## Ala-Ala-Ala

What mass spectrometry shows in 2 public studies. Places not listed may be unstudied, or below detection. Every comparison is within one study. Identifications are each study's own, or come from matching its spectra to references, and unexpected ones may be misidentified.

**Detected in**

intestinal lumen (Homo sapiens) — 1 study
stool (Homo sapiens) — 1 study

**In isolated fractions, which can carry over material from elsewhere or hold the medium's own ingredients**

root exudate (Avena barbata) — 1 study